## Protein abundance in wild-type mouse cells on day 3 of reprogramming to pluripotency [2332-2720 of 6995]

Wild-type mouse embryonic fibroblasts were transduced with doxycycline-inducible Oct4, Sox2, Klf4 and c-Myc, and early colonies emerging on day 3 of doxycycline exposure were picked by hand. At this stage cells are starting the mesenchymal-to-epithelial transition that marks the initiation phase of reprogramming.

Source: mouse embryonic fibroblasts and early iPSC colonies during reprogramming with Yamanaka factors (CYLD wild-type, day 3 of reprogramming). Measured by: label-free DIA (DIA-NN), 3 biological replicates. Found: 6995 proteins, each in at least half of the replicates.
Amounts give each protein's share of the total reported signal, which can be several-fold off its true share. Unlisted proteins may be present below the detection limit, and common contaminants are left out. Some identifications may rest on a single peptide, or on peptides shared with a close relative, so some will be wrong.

| gene | description | share (ppm) | detected in |
| --- | --- | --- | --- |
| Mre11 | Double-strand break repair protein MRE11 | 54 | 3/3 |
| Nfkb2 | Nuclear factor NF-kappa-B p100 subunit | 54 | 3/3 |
| Abcb7 | Iron-sulfur clusters transporter ABCB7, mitochondrial | 54 | 3/3 |
| Nsa2 | Ribosome biogenesis protein NSA2 homolog | 54 | 3/3 |
| Ptbp3 | Polypyrimidine tract-binding protein 3 | 53 | 3/3 |
| Czib | CXXC motif containing zinc binding protein | 53 | 3/3 |
| Tra2a | Transformer-2 protein homolog alpha | 53 | 3/3 |
| Tsnax | Translin-associated protein X | 53 | 3/3 |
| Ppp2r5c/Ppp2r5e/Ppp2r5b | Serine/threonine-protein phosphatase 2A 56 kDa regulatory subunit gamma isoform | 53 | 3/3 |
| Psmd5 | 26S proteasome non-ATPase regulatory subunit 5 | 53 | 3/3 |
| Pphln1 | Periphilin-1 | 53 | 3/3 |
| Smarcc2 | SWI/SNF complex subunit SMARCC2 | 53 | 3/3 |
| Tox4 | TOX high mobility group box family member 4 | 53 | 3/3 |
| Tfip11 | Tuftelin-interacting protein 11 | 53 | 3/3 |
| Ascc3 | Activating signal cointegrator 1 complex subunit 3 | 53 | 3/3 |
| Twf2 | Twinfilin-2 | 53 | 3/3 |
| Cul4b/Cul4a | Cullin-4B | 53 | 3/3 |
| Cert1 | Ceramide transfer protein | 53 | 3/3 |
| Septin5 | Septin-5 | 53 | 3/3 |
| Mrpl10 | Large ribosomal subunit protein uL10m | 53 | 3/3 |
| Polr2c | DNA-directed RNA polymerase II subunit RPB3 | 53 | 3/3 |
| Dusp3 | Dual specificity protein phosphatase 3 | 53 | 3/3 |
| Utp11 | Probable U3 small nucleolar RNA-associated protein 11 | 53 | 3/3 |
| Ndufaf2 | NADH dehydrogenase [ubiquinone] 1 alpha subcomplex assembly factor 2 | 53 | 3/3 |
| Ankfy1 | Rabankyrin-5 | 53 | 3/3 |
| Aldh16a1 | Aldehyde dehydrogenase family 16 member A1 | 53 | 3/3 |
| Fkbp2 | Peptidyl-prolyl cis-trans isomerase FKBP2 | 53 | 3/3 |
| Rab11fip5 | Rab11 family-interacting protein 5 | 53 | 3/3 |
| Usp19 | Ubiquitin carboxyl-terminal hydrolase 19 | 53 | 3/3 |
| Ppme1 | Protein phosphatase methylesterase 1 | 53 | 3/3 |
| Srp14 | Signal recognition particle 14 kDa protein | 53 | 3/3 |
| Nup85 | Nuclear pore complex protein Nup85 | 53 | 3/3 |
| Ehbp1l1 | EH domain-binding protein 1-like protein 1 | 53 | 3/3 |
| Cryz | Quinone oxidoreductase | 53 | 3/3 |
| Mrps18b | Small ribosomal subunit protein mS40 | 53 | 3/3 |
| Akap9 | A-kinase anchor protein 9 | 53 | 3/3 |
| Arl8b | ADP-ribosylation factor-like protein 8B | 53 | 3/3 |
| Dnaaf5 | Dynein axonemal assembly factor 5 | 53 | 3/3 |
| Vcan | Versican core protein | 53 | 3/3 |
| Ttc4 | Tetratricopeptide repeat protein 4 | 53 | 3/3 |
| Enah | Protein enabled homolog | 53 | 3/3 |
| Asah1 | Acid ceramidase | 52 | 3/3 |
| Chd7/Chd8 | Chromodomain-helicase-DNA-binding protein 7 | 52 | 3/3 |
| Ppfia1 | Ppfia1 protein | 52 | 3/3 |
| Eif4g3 | Eukaryotic translation initiation factor 4 gamma 3 | 52 | 3/3 |
| Abhd6 | Monoacylglycerol lipase ABHD6 | 52 | 3/3 |
| Hebp1 | Heme-binding protein 1 | 52 | 3/3 |
| Timm8a1 | Mitochondrial import inner membrane translocase subunit Tim8 A | 52 | 3/3 |
| Osbp | Oxysterol-binding protein 1 | 52 | 3/3 |
| Znrd2 | Protein ZNRD2 | 52 | 3/3 |
| Swap70 | Switch-associated protein 70 | 52 | 3/3 |
| Trim3 | Tripartite motif-containing protein 3 | 52 | 3/3 |
| Rpap3 | RNA polymerase II-associated protein 3 | 52 | 3/3 |
| Clasp1 | CLIP-associating protein 1 | 52 | 3/3 |
| Znf512 | Zinc finger protein 512 | 52 | 3/3 |
| L2hgdh | L-2-hydroxyglutarate dehydrogenase, mitochondrial | 52 | 3/3 |
| Rcn2 | Reticulocalbin-2 | 52 | 3/3 |
| Marchf5 | E3 ubiquitin-protein ligase MARCHF5 | 52 | 3/3 |
| Snrnp27 | U4/U6.U5 small nuclear ribonucleoprotein 27 kDa protein | 52 | 3/3 |
| Hnrnpll | Heterogeneous nuclear ribonucleoprotein L-like | 52 | 3/3 |
| Mgat1 | Alpha-1,3-mannosyl-glycoprotein 2-beta-N-acetylglucosaminyltransferase | 52 | 3/3 |
| Vps25 | Vacuolar protein-sorting-associated protein 25 | 52 | 3/3 |
| Vbp1 | Prefoldin subunit 3 | 52 | 3/3 |
| Baz1b | Tyrosine-protein kinase BAZ1B | 52 | 3/3 |
| Thoc1 | THO complex subunit 1 | 52 | 3/3 |
| Arxes1/Arxes2 | Adipocyte-related X-chromosome expressed sequence 1 | 52 | 3/3 |
| Spart | Spartin | 52 | 3/3 |
| P3h1 | Prolyl 3-hydroxylase 1 | 52 | 3/3 |
| Ndrg3 | Protein NDRG3 | 52 | 3/3 |
| Fdxr | NADPH:adrenodoxin oxidoreductase, mitochondrial | 52 | 3/3 |
| Epb41l5 | Band 4.1-like protein 5 | 52 | 3/3 |
| Map2 | Microtubule-associated protein 2 | 52 | 3/3 |
| Gna13 | Guanine nucleotide-binding protein subunit alpha-13 | 52 | 3/3 |
| Pi4k2a | Phosphatidylinositol 4-kinase type 2-alpha | 52 | 3/3 |
| Psmg1 | Proteasome assembly chaperone 1 | 52 | 3/3 |
| Srgap2 | SLIT-ROBO Rho GTPase-activating protein 2 | 52 | 3/3 |
| Dcaf8 | DDB1- and CUL4-associated factor 8 | 51 | 3/3 |
| Nudcd3 | NudC domain-containing protein 3 | 51 | 3/3 |
| Supt6h | Transcription elongation factor SPT6 | 51 | 3/3 |
| Rif1 | Telomere-associated protein RIF1 | 51 | 3/3 |
| Ubr5 | E3 ubiquitin-protein ligase UBR5 | 51 | 3/3 |
| Arfgap2 | ADP-ribosylation factor GTPase-activating protein 2 | 51 | 3/3 |
| Dhx33 | ATP-dependent RNA helicase DHX33 | 51 | 3/3 |
| Cherp | Calcium homeostasis endoplasmic reticulum protein | 51 | 3/3 |
| Safb2 | Scaffold attachment factor B2 | 51 | 3/3 |
| Tollip | Toll-interacting protein | 51 | 3/3 |
| Ubiad1 | UbiA prenyltransferase domain-containing protein 1 | 51 | 3/3 |
| Dpf2 | Zinc finger protein ubi-d4 | 51 | 3/3 |
| Rbfa | Putative ribosome-binding factor A, mitochondrial | 51 | 3/3 |
| Ahnak2 | AHNAK nucleoprotein 2 | 51 | 3/3 |
| Mkln1 | Muskelin | 51 | 3/3 |
| Atl3 | Atlastin-3 | 51 | 3/3 |
| Nfs1 | Cysteine desulfurase | 51 | 3/3 |
| Gopc | Golgi-associated PDZ and coiled-coil motif-containing protein | 51 | 3/3 |
| Ndufaf3 | NADH dehydrogenase [ubiquinone] 1 alpha subcomplex assembly factor 3 | 51 | 3/3 |
| Med25 | Mediator of RNA polymerase II transcription subunit 25 | 51 | 3/3 |
| Ciapin1 | Anamorsin | 51 | 3/3 |
| Adgre5 | Adhesion G protein-coupled receptor E5 | 51 | 3/3 |
| Knop1 | Lysine-rich nucleolar protein 1 | 51 | 3/3 |
| Git2 | ARF GTPase-activating protein GIT2 | 51 | 3/3 |
| Sco2 | Protein SCO2 homolog, mitochondrial | 51 | 3/3 |
| Slc25a51 | Mitochondrial nicotinamide adenine dinucleotide transporter SLC25A51 | 51 | 3/3 |
| Prkra | Interferon-inducible double-stranded RNA-dependent protein kinase activator A | 51 | 3/3 |
| Top2b | DNA topoisomerase 2-beta | 51 | 3/3 |
| Nae1 | NEDD8-activating enzyme E1 regulatory subunit | 51 | 3/3 |
| Rnf114 | E3 ubiquitin-protein ligase RNF114 | 51 | 3/3 |
| Tamm41 | Phosphatidate cytidylyltransferase, mitochondrial | 51 | 3/3 |
| Slc4a1ap | Solute carrier family 4 (anion exchanger), member 1, adaptor protein | 51 | 3/3 |
| Prodh | Proline dehydrogenase 1, mitochondrial | 51 | 3/3 |
| Rbm34 | RNA-binding protein 34 | 50 | 3/3 |
| Wdhd1 | WD repeat and HMG-box DNA-binding protein 1 | 50 | 3/3 |
| Polr1c | DNA-directed RNA polymerases I and III subunit RPAC1 | 50 | 3/3 |
| Pdxk | Pyridoxal kinase | 50 | 3/3 |
| Ptk2 | Focal adhesion kinase 1 | 50 | 3/3 |
| Rab21 | Ras-related protein Rab-21 | 50 | 3/3 |
| Afg3l2 | Mitochondrial inner membrane m-AAA protease component AFG3L2 | 50 | 3/3 |
| Nudt5 | ADP-sugar pyrophosphatase | 50 | 3/3 |
| Psmg2 | Proteasome assembly chaperone 2 | 50 | 3/3 |
| Hccs | Holocytochrome c-type synthase | 50 | 3/3 |
| Denr | Density-regulated protein | 50 | 3/3 |
| Kat8 | Histone acetyltransferase KAT8 | 50 | 3/3 |
| Gorasp1/Gorasp2 | Golgi reassembly-stacking protein 1 | 50 | 3/3 |
| Csnk1d | Casein kinase I isoform delta | 50 | 3/3 |
| Nid1 | Nidogen-1 | 50 | 3/3 |
| Map3k20 | Mitogen-activated protein kinase kinase kinase 20 | 50 | 3/3 |
| Pnkp | Bifunctional polynucleotide phosphatase/kinase | 50 | 3/3 |
| Tmem97 | Sigma intracellular receptor 2 | 50 | 3/3 |
| Ptms | Parathymosin | 50 | 3/3 |
| Slc25a33 | Solute carrier family 25 member 33 | 50 | 3/3 |
| Ppp1r7 | Protein phosphatase 1 regulatory subunit 7 | 50 | 3/3 |
| Clasp2 | CLIP-associating protein 2 | 50 | 3/3 |
| Sin3a | Paired amphipathic helix protein Sin3a | 50 | 3/3 |
| Ate1 | Arginyl-tRNA--protein transferase 1 | 50 | 3/3 |
| Appl1 | DCC-interacting protein 13-alpha | 50 | 3/3 |
| Acot13 | Acyl-coenzyme A thioesterase 13 | 50 | 3/3 |
| Cnpy3 | Protein canopy homolog 3 | 50 | 3/3 |
| Cspg4 | Chondroitin sulfate proteoglycan 4 | 50 | 3/3 |
| Myh14 | Myosin-14 | 50 | 3/3 |
| Mbnl2/Mbnl1 | Muscleblind-like protein 2 | 50 | 3/3 |
| Nr3c1 | Glucocorticoid receptor | 50 | 3/3 |
| Srsf9 | Serine/arginine-rich splicing factor 9 | 50 | 3/3 |
| Cope | Coatomer subunit epsilon | 50 | 3/3 |
| Map1lc3a/Map1lc3b | Microtubule-associated protein 1 light chain 3 alpha | 50 | 3/3 |
| Timm13 | Mitochondrial import inner membrane translocase subunit Tim13 | 50 | 3/3 |
| Polr1b | DNA-directed RNA polymerase I subunit RPA2 | 50 | 3/3 |
| Cul4a | Cullin-4A | 50 | 3/3 |
| Fmn1 | Formin-1 | 50 | 3/3 |
| Polr1a | DNA-directed RNA polymerase I subunit RPA1 | 50 | 3/3 |
| Akr1e2 | 1,5-anhydro-D-fructose reductase | 49 | 3/3 |
| Plod1 | Procollagen-lysine,2-oxoglutarate 5-dioxygenase 1 | 49 | 3/3 |
| Exoc4 | Exocyst complex component 4 | 49 | 3/3 |
| Ngef | Ephexin-1 | 49 | 3/3 |
| Ifi211/Ifi205a | Interferon-activable protein 211 | 49 | 3/3 |
| Aven | Cell death regulator Aven | 49 | 3/3 |
| Scyl2 | SCY1-like protein 2 | 49 | 3/3 |
| Strn4/Strn3 | Striatin-4 | 49 | 3/3 |
| Myo19 | Unconventional myosin-XIX | 49 | 3/3 |
| Cnot3 | CCR4-NOT transcription complex subunit 3 | 49 | 3/3 |
| Tma16 | Translation machinery-associated protein 16 | 49 | 3/3 |
| Smarcb1 | SWI/SNF-related matrix-associated actin-dependent regulator of chromatin subfamily B member 1 | 49 | 3/3 |
| Ccdc25 | Coiled-coil domain-containing protein 25 | 49 | 3/3 |
| Ppp6c | Serine/threonine-protein phosphatase 6 catalytic subunit | 49 | 3/3 |
| Gtpbp1 | GTP-binding protein 1 | 49 | 3/3 |
| Arpin | Arpin | 49 | 3/3 |
| Tma7 | Translation machinery-associated protein 7 | 49 | 3/3 |
| Wasf2 | Actin-binding protein WASF2 | 49 | 3/3 |
| Mad1l1 | Mitotic spindle assembly checkpoint protein MAD1 | 49 | 3/3 |
| Rbms2 | RNA-binding motif, single-stranded-interacting protein 2 | 49 | 3/3 |
| Drap1 | Dr1-associated corepressor | 49 | 3/3 |
| Snx6 | Sorting nexin-6 | 49 | 3/3 |
| Rab12 | Ras-related protein Rab-12 | 49 | 3/3 |
| Zmat2 | Zinc finger matrin-type protein 2 | 49 | 3/3 |
| Gemin7 | Gem-associated protein 7 | 49 | 3/3 |
| Fignl1 | Fidgetin-like protein 1 | 49 | 3/3 |
| Lamtor2 | Ragulator complex protein LAMTOR2 | 49 | 3/3 |
| Col5a1 | Collagen alpha-1(V) chain | 49 | 3/3 |
| Stat1 | Signal transducer and activator of transcription 1 | 49 | 3/3 |
| Gstm5 | Glutathione S-transferase Mu 5 | 49 | 3/3 |
| Hspbp1 | Hsp70-binding protein 1 | 49 | 3/3 |
| Babam2 | BRISC and BRCA1-A complex member 2 | 49 | 3/3 |
| Atp13a1 | Endoplasmic reticulum transmembrane helix translocase | 49 | 3/3 |
| Dtymk | Thymidylate kinase | 49 | 3/3 |
| Pcyox1 | Prenylcysteine oxidase 1 | 49 | 3/3 |
| Cryab | Alpha-crystallin B chain | 49 | 3/3 |
| Mcl1 | Induced myeloid leukemia cell differentiation protein Mcl-1 homolog | 49 | 3/3 |
| Usp48 | Ubiquitin carboxyl-terminal hydrolase 48 | 49 | 3/3 |
| Rrp8 | Ribosomal RNA-processing protein 8 | 49 | 3/3 |
| Senp1 | Sentrin-specific protease 1 | 48 | 3/3 |
| Hells | Lymphocyte-specific helicase | 48 | 3/3 |
| Adcy6 | Adenylate cyclase type 6 | 48 | 2/3 |
| Xpo4 | Exportin-4 | 48 | 3/3 |
| Abcf3 | ATP-binding cassette sub-family F member 3 | 48 | 3/3 |
| Jmjd6 | Bifunctional arginine demethylase and lysyl-hydroxylase JMJD6 | 48 | 3/3 |
| Shroom2 | Protein Shroom2 | 48 | 3/3 |
| Smdt1 | Essential MCU regulator, mitochondrial | 48 | 3/3 |
| Anapc7 | Anaphase-promoting complex subunit 7 | 48 | 3/3 |
| Klc1 | Kinesin light chain 1 | 48 | 3/3 |
| Dnajc9 | DnaJ homolog subfamily C member 9 | 48 | 3/3 |
| Eea1 | Early endosome antigen 1 | 48 | 3/3 |
| Ndufs4 | NADH dehydrogenase [ubiquinone] iron-sulfur protein 4, mitochondrial | 48 | 3/3 |
| Ist1 | IST1 homolog | 48 | 3/3 |
| Smap | Small acidic protein | 48 | 3/3 |
| Ttc13 | Tetratricopeptide repeat domain 13 | 48 | 3/3 |
| Mrpl58 | Large ribosomal subunit protein mL62 | 48 | 3/3 |
| Src | Proto-oncogene tyrosine-protein kinase Src | 48 | 3/3 |
| Dbr1 | Lariat debranching enzyme | 48 | 3/3 |
| Arl6ip5 | PRA1 family protein 3 | 48 | 3/3 |
| Hypk | Huntingtin-interacting protein K | 48 | 3/3 |
| QNG1 | Queuosine 5'-phosphate N-glycosylase/hydrolase | 48 | 3/3 |
| Smyd2 | N-lysine methyltransferase SMYD2 | 48 | 3/3 |
| Rab8a | Ras-related protein Rab-8A | 48 | 3/3 |
| Smad4 | Mothers against decapentaplegic homolog 4 | 48 | 3/3 |
| Hbs1l | HBS1-like protein | 48 | 3/3 |
| Raph1 | Ras association (RalGDS/AF-6) and pleckstrin homology domains 1 | 48 | 3/3 |
| Cavin3 | Caveolae-associated protein 3 | 48 | 3/3 |
| Uba5 | Ubiquitin-like modifier-activating enzyme 5 | 48 | 3/3 |
| Glrx5 | Glutaredoxin-related protein 5, mitochondrial | 48 | 3/3 |
| Nherf2 | Na(+)/H(+) exchange regulatory cofactor NHE-RF2 | 48 | 3/3 |
| Mrpl32 | Large ribosomal subunit protein bL32m | 47 | 3/3 |
| Tmem11 | Transmembrane protein 11, mitochondrial | 47 | 3/3 |
| Rfc2 | Replication factor C subunit 2 | 47 | 3/3 |
| Acadsb | Short/branched chain specific acyl-CoA dehydrogenase, mitochondrial | 47 | 3/3 |
| Slc25a12 | Electrogenic aspartate/glutamate antiporter SLC25A12, mitochondrial | 47 | 3/3 |
| Limd2 | LIM domain-containing protein 2 | 47 | 3/3 |
| Ahsa2 | Activator of 90 kDa heat shock protein ATPase homolog 2 | 47 | 3/3 |
| Qtrt1 | Queuine tRNA-ribosyltransferase catalytic subunit 1 | 47 | 3/3 |
| Ipo9 | Importin-9 | 47 | 3/3 |
| Tnfrsf10b | Tumor necrosis factor receptor superfamily member 10B | 47 | 3/3 |
| Armc6 | Armadillo repeat-containing protein 6 | 47 | 3/3 |
| Nol9 | Polynucleotide 5'-hydroxyl-kinase NOL9 | 47 | 3/3 |
| Frg1 | Protein FRG1 | 47 | 3/3 |
| Lyplal1 | Lysophospholipase-like protein 1 | 47 | 3/3 |
| Kirrel1 | Kin of IRRE-like protein 1 | 47 | 3/3 |
| Pisd | Phosphatidylserine decarboxylase proenzyme, mitochondrial | 47 | 3/3 |
| Cdk11b | Cyclin-dependent kinase 11B | 47 | 3/3 |
| Snx27 | Sorting nexin-27 | 47 | 3/3 |
| Fam3c | Protein FAM3C | 47 | 3/3 |
| Noa1 | Nitric oxide-associated protein 1 | 47 | 3/3 |
| Ddx55 | ATP-dependent RNA helicase DDX55 | 47 | 3/3 |
| Gle1 | mRNA export factor GLE1 | 47 | 3/3 |
| Chmp3 | Charged multivesicular body protein 3 | 47 | 3/3 |
| Mlh1 | DNA mismatch repair protein Mlh1 | 47 | 3/3 |
| Rab34 | Ras-related protein Rab-34 | 47 | 3/3 |
| Qdpr | Dihydropteridine reductase | 47 | 3/3 |
| Piezo1 | Piezo-type mechanosensitive ion channel component 1 | 47 | 3/3 |
| Jup | Junction plakoglobin | 47 | 3/3 |
| Actr1b | Beta-centractin | 47 | 3/3 |
| Cmas | N-acylneuraminate cytidylyltransferase | 47 | 3/3 |
| Dido1 | Death-inducer obliterator 1 | 47 | 3/3 |
| Babam1 | BRISC and BRCA1-A complex member 1 | 47 | 3/3 |
| Znf583 | Zinc finger protein 583 | 47 | 3/3 |
| Pecr | Peroxisomal trans-2-enoyl-CoA reductase | 47 | 3/3 |
| Mrps7 | Small ribosomal subunit protein uS7m | 47 | 3/3 |
| Rnasek | Ribonuclease kappa | 47 | 3/3 |
| Ctnnbl1 | Beta-catenin-like protein 1 | 47 | 3/3 |
| Usp9x | Ubiquitin carboxyl-terminal hydrolase 9X | 47 | 3/3 |
| Arf6 | ADP-ribosylation factor 6 | 47 | 3/3 |
| Chkb | Choline/ethanolamine kinase | 47 | 3/3 |
| Sf3b4 | Splicing factor 3B subunit 4 | 47 | 3/3 |
| Ctr9 | RNA polymerase-associated protein CTR9 homolog | 47 | 3/3 |
| Gne | Bifunctional UDP-N-acetylglucosamine 2-epimerase/N-acetylmannosamine kinase | 46 | 3/3 |
| Uchl5 | Ubiquitin carboxyl-terminal hydrolase isozyme L5 | 46 | 3/3 |
| Dimt1 | Dimethyladenosine transferase | 46 | 3/3 |
| H2ac20 | Histone H2A type 2-C | 46 | 3/3 |
| Itgav | Integrin alpha-V | 46 | 3/3 |
| Paox | Peroxisomal N(1)-acetyl-spermine/spermidine oxidase | 46 | 3/3 |
| Akt2 | RAC-beta serine/threonine-protein kinase | 46 | 3/3 |
| Chd1 | Chromodomain-helicase-DNA-binding protein 1 | 46 | 3/3 |
| Tbca | Tubulin-specific chaperone A | 46 | 3/3 |
| Erc1 | ELKS/Rab6-interacting/CAST family member 1 | 46 | 3/3 |
| Ptpn2 | Tyrosine-protein phosphatase non-receptor type 2 | 46 | 3/3 |
| Psmd14 | 26S proteasome non-ATPase regulatory subunit 14 | 46 | 3/3 |
| Hexim1 | Protein HEXIM1 | 46 | 3/3 |
| Tango2 | Transport and Golgi organization 2 homolog | 46 | 3/3 |
| Ecsit | Evolutionarily conserved signaling intermediate in Toll pathway, mitochondrial | 46 | 3/3 |
| Aldh1l2 | Mitochondrial 10-formyltetrahydrofolate dehydrogenase | 46 | 3/3 |
| Sidt2/Myo5a | SID1 transmembrane family member 2 | 46 | 3/3 |
| Cd2bp2 | CD2 antigen cytoplasmic tail-binding protein 2 | 46 | 3/3 |
| Abt1 | Activator of basal transcription 1 | 46 | 3/3 |
| Tubgcp6 | Gamma-tubulin complex component 6 | 46 | 3/3 |
| Comtd1 | Catechol O-methyltransferase domain-containing protein 1 | 46 | 2/3 |
| Nck1 | SH2/SH3 adapter protein Nck1 | 46 | 3/3 |
| Brd3 | Bromodomain-containing protein 3 | 46 | 3/3 |
| Tent4b | Terminal nucleotidyltransferase 4B | 46 | 3/3 |
| Tns3 | Tensin-3 | 46 | 3/3 |
| Abi2/Abi1 | Abl interactor 2 | 46 | 3/3 |
| Soat1 | Sterol O-acyltransferase 1 | 46 | 3/3 |
| Hmg20a | High mobility group protein 20A | 46 | 3/3 |
| Apmap | Adipocyte plasma membrane-associated protein | 46 | 3/3 |
| Racgap1 | Rac GTPase-activating protein 1 | 46 | 3/3 |
| Kpna3 | Importin subunit alpha-4 | 46 | 3/3 |
| Ago2 | Protein argonaute-2 | 46 | 3/3 |
| Galnt7 | N-acetylgalactosaminyltransferase 7 | 45 | 3/3 |
| Zc2hc1a | Zinc finger C2HC domain-containing protein 1A | 45 | 3/3 |
| Elmo2 | Engulfment and cell motility protein 2 | 45 | 3/3 |
| Eef1a2 | Elongation factor 1-alpha 2 | 45 | 3/3 |
| Zcchc8 | Zinc finger CCHC domain-containing protein 8 | 45 | 3/3 |
| Ears2 | Nondiscriminating glutamyl-tRNA synthetase EARS2, mitochondrial | 45 | 3/3 |
| Rela | Transcription factor p65 | 45 | 3/3 |
| Eef2k | Eukaryotic elongation factor 2 kinase | 45 | 3/3 |
| Cep55 | Centrosomal protein of 55 kDa | 45 | 3/3 |
| Dctn6 | Dynactin subunit 6 | 45 | 3/3 |
| Spryd4 | SPRY domain-containing protein 4 | 45 | 3/3 |
| Kiaa1671 | Uncharacterized protein KIAA1671 | 45 | 3/3 |
| Ube3a | Ubiquitin-protein ligase E3A | 45 | 3/3 |
| Gatd3 | Glutamine amidotransferase-like class 1 domain-containing protein 3, mitochondrial | 45 | 3/3 |
| Chlsn | Cholesin | 45 | 3/3 |
| Trmt6 | tRNA (adenine(58)-N(1))-methyltransferase non-catalytic subunit TRM6 | 45 | 3/3 |
| Pik3c2a | Phosphatidylinositol 4-phosphate 3-kinase C2 domain-containing subunit alpha | 45 | 3/3 |
| Adpgk | ADP-dependent glucokinase | 45 | 3/3 |
| Lhx5/Lhx1 | LIM/homeobox protein Lhx5 | 45 | 3/3 |
| Cep164 | Centrosomal protein of 164 kDa | 45 | 3/3 |
| Gtf2e2 | General transcription factor IIE subunit 2 | 45 | 3/3 |
| Ush1g | pre-mRNA splicing regulator USH1G | 45 | 3/3 |
| Csrp2 | Cysteine and glycine-rich protein 2 | 45 | 3/3 |
| Kat5 | Histone acetyltransferase KAT5 | 45 | 3/3 |
| Cnpy4 | Protein canopy homolog 4 | 45 | 3/3 |
| Cox5b | Cytochrome c oxidase subunit 5B, mitochondrial | 45 | 3/3 |
| Fhl3 | Four and a half LIM domains protein 3 | 45 | 3/3 |
| Tmbim1 | Protein lifeguard 3 | 45 | 3/3 |
| Aip | AH receptor-interacting protein | 45 | 3/3 |
| Eml4 | Echinoderm microtubule-associated protein-like 4 | 45 | 3/3 |
| Qtrt2 | Queuine tRNA-ribosyltransferase accessory subunit 2 | 45 | 3/3 |
| Nisch | Nischarin | 45 | 3/3 |
| Micos13 | MICOS complex subunit MIC13 | 45 | 3/3 |
| Stxbp1 | Syntaxin-binding protein 1 | 45 | 3/3 |
| Atp6v1h | V-type proton ATPase subunit H | 45 | 3/3 |
| Rbm27 | RNA-binding protein 27 | 45 | 3/3 |
| Tut1 | Speckle targeted PIP5K1A-regulated poly(A) polymerase | 45 | 3/3 |
| Gga2 | ADP-ribosylation factor-binding protein GGA2 | 45 | 3/3 |
| Ube2s | Ubiquitin-conjugating enzyme E2 S | 45 | 3/3 |
| Mrpl37 | Large ribosomal subunit protein mL37 | 45 | 3/3 |
| Postn | Periostin | 45 | 3/3 |
| Rsl24d1 | Probable ribosome biogenesis protein RLP24 | 45 | 3/3 |
| Mavs | Mitochondrial antiviral-signaling protein | 45 | 3/3 |
| Abcc1 | Multidrug resistance-associated protein 1 | 45 | 3/3 |
| Col4a2 | Collagen alpha-2(IV) chain | 45 | 3/3 |
| Mrpl21 | Large ribosomal subunit protein bL21m | 45 | 3/3 |
| Ldhb | L-lactate dehydrogenase B chain | 45 | 3/3 |
| Q3TQI7 | Splicing factor C9orf78 homolog | 44 | 3/3 |
| Pcid2 | PCI domain-containing protein 2 | 44 | 3/3 |
| Kif4 | Chromosome-associated kinesin KIF4 | 44 | 3/3 |
| Nudt4 | Diphosphoinositol polyphosphate phosphohydrolase 2 | 44 | 3/3 |
| Rhof | Rho-related GTP-binding protein RhoF | 44 | 3/3 |
| Ltbp1 | Latent-transforming growth factor beta-binding protein 1 | 44 | 3/3 |
| Osbpl9 | Oxysterol-binding protein-related protein 9 | 44 | 3/3 |
| Vps36 | Vacuolar protein-sorting-associated protein 36 | 44 | 3/3 |
| Yif1b | Protein YIF1B | 44 | 3/3 |
| Mob4 | MOB-like protein phocein | 44 | 3/3 |
| Ptgfrn | Prostaglandin F2 receptor negative regulator | 44 | 3/3 |
| Akap13 | A-kinase anchor protein 13 | 44 | 3/3 |
| Ndufb11 | NADH dehydrogenase [ubiquinone] 1 beta subcomplex subunit 11, mitochondrial | 44 | 3/3 |
| Pus10 | tRNA pseudouridine synthase Pus10 | 44 | 3/3 |
| Ncor1 | Nuclear receptor corepressor 1 | 44 | 3/3 |
| Ppp4r3a/Ppp4r3b | Serine/threonine-protein phosphatase 4 regulatory subunit 3A | 44 | 3/3 |
| Ankmy2 | Ankyrin repeat and MYND domain-containing protein 2 | 44 | 3/3 |
| Tnxb | Tenascin XB | 44 | 2/3 |
| Ccdc93 | Coiled-coil domain-containing protein 93 | 44 | 3/3 |
| Ca13 | Carbonic anhydrase 13 | 44 | 3/3 |
| Srpk2/Srpk1 | SRSF protein kinase 2 | 44 | 3/3 |
| Actr10 | Actin-related protein 10 | 44 | 3/3 |
| Fndc3a | Fibronectin type-III domain-containing protein 3A | 44 | 3/3 |
| Kctd12 | BTB/POZ domain-containing protein KCTD12 | 44 | 3/3 |
| Gipc1 | PDZ domain-containing protein GIPC1 | 44 | 3/3 |
| Cnot4 | CCR4-NOT transcription complex subunit 4 | 44 | 3/3 |
| Hs2st1 | Heparan sulfate 2-O-sulfotransferase 1 | 44 | 3/3 |
| Lcmt1 | Leucine carboxyl methyltransferase 1 | 44 | 3/3 |
| Tmf1 | TATA element modulatory factor | 44 | 3/3 |
| Tom1l1 | TOM1-like protein 1 | 44 | 3/3 |
| Dph6 | Diphthine--ammonia ligase | 44 | 3/3 |
| Fxr2 | RNA-binding protein FXR2 | 44 | 3/3 |
| Ccn4 | CCN family member 4 | 44 | 3/3 |
| Trio | Triple functional domain protein | 44 | 3/3 |
| Pofut1 | GDP-fucose protein O-fucosyltransferase 1 | 44 | 3/3 |
| Nelfe | Negative elongation factor E | 44 | 3/3 |
| Stk24 | Serine/threonine-protein kinase 24 | 44 | 3/3 |
| Msra | Mitochondrial peptide methionine sulfoxide reductase | 44 | 3/3 |
| Lemd3 | Inner nuclear membrane protein Man1 | 44 | 3/3 |
| Sel1l | Protein sel-1 homolog 1 | 44 | 3/3 |
| Spag7 | Sperm-associated antigen 7 | 44 | 3/3 |
| Cab39/Cab39l | Calcium-binding protein 39 | 44 | 3/3 |
| Gnpnat1 | Glucosamine 6-phosphate N-acetyltransferase | 44 | 3/3 |
| Cdk5 | Cyclin-dependent kinase 5 | 44 | 3/3 |
| Psmg4 | Proteasome assembly chaperone 4 | 44 | 3/3 |
| Cyria | CYFIP-related Rac1 interactor A | 44 | 3/3 |
| Ccdc137 | Coiled-coil domain-containing protein 137 | 44 | 3/3 |
| Mrrf | Ribosome-recycling factor, mitochondrial | 44 | 3/3 |
| Ash2l | Set1/Ash2 histone methyltransferase complex subunit ASH2 | 44 | 3/3 |
| Scrib | Protein scribble homolog | 44 | 3/3 |